## Homo sapiens Protein FAM171B (FAM171B)

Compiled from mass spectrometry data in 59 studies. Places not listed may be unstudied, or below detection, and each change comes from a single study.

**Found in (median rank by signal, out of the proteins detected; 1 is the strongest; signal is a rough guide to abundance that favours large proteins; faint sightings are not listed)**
* perirhinal cortex: rank 730 of 4900 (1 study)
* entorhinal cortex: rank 1100 of 4800 (1 study)
* CA1 region of hippocampus: rank 1200 of 5300 (1 study)
* cancer cell lines: rank 1700 of 7300 (1 study)
* premotor cortex: rank 1200 of 3700 (1 study)
* prefrontal cortex: rank 2000 of 8500 (1 study)
* hippocampus: rank 1400 of 4200 (3 studies, 1400 to 1700)
* T-REx-293 cells: rank 2100 of 8900 (1 study)
* iPSC-derived cortical neurons: rank 1600 of 4600 (1 study)
* temporal cortex: rank 1800 of 4800 (2 studies, 1400 to 2200)
* white matter: rank 2200 of 6900 (1 study)
* cortical organoids: rank 2200 of 6100 (1 study)
* motor cortex: rank 1600 of 3000 (1 study)
* substantia nigra: rank 2100 of 5000 (2 studies, 1000 to 3200)
* frontal cortex: rank 2500 of 5100 (2 studies, 1900 to 3000)
* cerebral cortex: rank 2600 of 5500 (4 studies, 1900 to 3900)
* hippocampal graft (Homo sapiens with Mus musculus): rank 3600 of 7600 (1 study)
* induced neurons: rank 3600 of 7600 (3 studies, 3600 to 5100)
* temporal lobe: rank 2600 of 3800 (1 study)
* cerebellum: rank 2600 of 3700 (1 study)
* brain: rank 3700 of 5700 (2 studies, 3300 to 4100)
* iPSC-derived dopaminergic neurons: rank 5400 of 8800 (1 study)
* KCNR cells: rank 5400 of 8700 (1 study)
* Mast97 cells: rank 5600 of 8700 (1 study)
* SH-SY5Y cells: rank 5700 of 8700 (1 study)
* MAST109 cells: rank 5800 of 8700 (1 study)
* Merkel cell carcinoma xenograft tumor (Homo sapiens with Mus musculus): rank 6500 of 11000 (1 study)

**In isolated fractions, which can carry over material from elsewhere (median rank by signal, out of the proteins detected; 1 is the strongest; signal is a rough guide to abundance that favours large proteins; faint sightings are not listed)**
* angular gyrus, sarkosyl-insoluble fraction: rank 640 of 7500 (1 study)
* plasma cells, cell surface: rank 810 of 3500 (1 study)
* cerebral cortex, synaptoneurosomes: rank 1300 of 5400 (1 study)

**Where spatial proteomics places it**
* plasma membrane (UniProt gives cytoplasmic granule and membrane): iNeurons

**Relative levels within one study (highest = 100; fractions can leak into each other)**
* MDA-MB-157 cells 100, CAL-51 cells 74, HCC1143 cells 61, SUM149PT cells 40, down to T47D cells 26
* TOM-1 cells cell surface 100, SUP-B15 cells cell surface 21

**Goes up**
* gefitinib (48 h) vs untreated, both with control siRNA [human A431 epidermoid carcinoma cells]: 1.6× (n=3)
* gefitinib (48 h) vs untreated, both with BCL6 siRNA [human A431 epidermoid carcinoma cells]: 1.4× (n=3)
* cortical organoids (IDMA medium) vs undifferentiated iPSCs [10-week cortical organoids differentiated from human induced pluripotent stem cells vs human induced pluripotent stem cells (UCLiOO017-A-1 line)]: quantified only in IDMA organoid (n=3)
* cortical organoids (BrainPhys medium) vs undifferentiated iPSCs [10-week cortical organoids differentiated from human induced pluripotent stem cells vs human induced pluripotent stem cells (UCLiOO017-A-1 line)]: quantified only in BrainPhys organoid (n=3)
* RSL3 vs vehicle (DMSO) [human HT-1080 fibrosarcoma cells]: 1.4× (n=3)
* DMAG-17 (3 days) vs untreated [proliferative early-passage human IMR90 lung fibroblasts]: 2.1× (n=3)
* serum starvation (0.01% FBS, 1 day) vs complete medium [proliferative early-passage human IMR90 lung fibroblasts]: 1.7× (n=3)
* day 7 of neuronal induction vs undifferentiated iPSCs [human iPSC-derived cells carrying doxycycline-inducible NGN2, cultured feeder-free]: quantified only in Day 7 neurons (n=3)
* day 14 of neuronal induction vs undifferentiated iPSCs [human iPSC-derived cells carrying doxycycline-inducible NGN2, cultured feeder-free]: quantified only in Day 14 neurons (n=3)
* day 3 of neuronal differentiation vs undifferentiated iPSCs [human KOLF2.1J iPSCs differentiated into neurons in culture]: 99× (n=5)
* day 7 of neuronal differentiation vs undifferentiated iPSCs [human KOLF2.1J iPSCs differentiated into neurons in culture]: 300× (n=5)
* day 10 of neuronal differentiation vs undifferentiated iPSCs [human KOLF2.1J iPSCs differentiated into neurons in culture]: 450× (n=5)
* day 14 of neuronal differentiation vs undifferentiated iPSCs [human KOLF2.1J iPSCs differentiated into neurons in culture]: 570× (n=5); this study has 2 more such comparisons
* compound T (48 h) vs DMSO [human NCI-H660 cells]: 2.2× (n=3)
* differentiation for 10 days vs undifferentiated, wild type [human SH-SY5Y neuroblastoma cells]: 1.6× (n=3)

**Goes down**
* vaccinia virus infection (18 h) vs mock [human HFFF-TERT fibroblasts, cell-surface glycoprotein enrichment]: 1.9× (n=2)
* ATG12 knockout vs wild type [human H9 embryonic stem cell-derived induced neurons at day 20 of differentiation]: 1.3× (n=4)
* JC polyomavirus infection (day 14) vs mock infection [small extracellular vesicles from the supernatant of human iPSC-derived astrocytes]: 1.6× (n=4)
* JC polyomavirus infection (day 21) vs mock infection [small extracellular vesicles from the supernatant of human iPSC-derived astrocytes]: 2.2× (n=4)
* TNFα and IL-1β stimulation (14 days) vs unstimulated [small extracellular vesicles from the supernatant of human iPSC-derived astrocytes]: 2.3× (n=5)
* HSV-1 (MOI 1, 5 days) vs mock infection [human iPSC-derived (KOLF2.1J) neurons differentiated for 21 days]: 1.7× (n=3)
* CL1-5 cell line vs CL1-0 cell line [membrane proteins from human lung adenocarcinoma cell lines]: quantified only in CL1-0 (n=3)

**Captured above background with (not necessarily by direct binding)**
* anti-PD-L1 proximity biotinylation pull-down vs IgG1 isotype control [streptavidin pull-downs of surface proximity-biotinylated proteins from human BLM melanoma cells]: 4.2× (n=3)
* Kir2.1 wild-type BioID vs transmembrane control BioID [BirA*-FLAG bait BioID streptavidin pull-downs from human Flp-In T-REx 293 cells]: 8.8× (n=3)
* Kir2.1 Δ314-315 mutant BioID vs transmembrane control BioID [BirA*-FLAG bait BioID streptavidin pull-downs from human Flp-In T-REx 293 cells]: 3.4× (n=3)
* EPHB6-BirA*-FLAG pull-down vs YFP-BirA*-FLAG control [streptavidin pull-downs from human Flp-In T-REx HEK293 cells expressing BirA* fusion proteins, treated with tetracycline and biotin]: quantified only in EPHB6 bait (n=3)
* EPHA2-BirA*-FLAG BioID vs YFP-BirA*-FLAG control [streptavidin pull-downs from human HEK293 T-REx cells expressing BirA*-FLAG fusions, induced with tetracycline and treated with biotin]: quantified only in EPHA2 BioID (n=3)
* TYK2-TurboID vs TurboID-GFP-NES, both with IFN-α2 for 120 min [streptavidin pull-downs of biotinylated proteins from human MRC-5/hTERT lung fibroblasts expressing TurboID fusions]: quantified only in TYK2 120 min (n=3)

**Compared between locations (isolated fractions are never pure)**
* density fraction 4 (endo-lysosomal-enriched EVs) vs fraction 1 (plasma membrane-enriched EVs) [extracellular vesicles isolated by density gradient from postmortem brain tissue of individuals with Alzheimer's disease]: 3.1× higher (n=8)

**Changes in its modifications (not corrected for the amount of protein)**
* S436 phosphorylation (Q6P995): brigatinib (2.5 µM, 24 h) vs untreated [human OVCAR-8 ovarian cancer cells]: 1.4× higher (n=3)
* S436 phosphorylation (Q6P995): ZNF217 knockout vs wild type [human RC-K8 lymphoma cell clones]: 3.3× higher (n=4)
* S700 phosphorylation (Q6P995): 10% serum (10 min) vs untreated [human cardiac myocytes (HCM) in culture]: 6.7× lower (n=4)
* S700 phosphorylation (Q6P995): 10% serum (10 min) vs untreated [human DLD-1 cells]: 3.2× lower (n=4)
* S700 phosphorylation (Q6P995): 10% serum (10 min) vs untreated [human ML-1 cells]: 13× higher (n=4)
* S779 phosphorylation (Q6P995): 4 days vs 0 min of differentiation [human pluripotent stem cells differentiating into cerebral organoids]: 2.2× higher (n=4)
* S779 phosphorylation (Q6P995): 8 days vs 0 min of differentiation [human pluripotent stem cells differentiating into cerebral organoids]: 2.5× higher (n=4)
* S794 phosphorylation (Q6P995): 8 days vs 0 min of differentiation [human pluripotent stem cells differentiating into cerebral organoids]: 2× higher (n=4)
* S809 phosphorylation (Q6P995): 2 µM rosiglitazone vs solvent control [differentiated human SGBS adipocytes at day 12]: 4.1× lower (n=4)
* S809 phosphorylation (Q6P995): differentiated adipocytes (solvent) vs preadipocytes [differentiated human SGBS adipocytes at day 12 vs human SGBS preadipocytes]: quantified only in solvent (n=4)
* T585 phosphorylation (Q6P995): 10% serum (10 min) vs untreated [human ML-1 cells]: 13× lower (n=4)
* T793 phosphorylation (Q6P995): kinase-dead DYRK1A(K188R)-SFB vs wild-type DYRK1A-SFB overexpression [human RPE-1 retinal pigment epithelial cells]: 1.4× higher (n=4)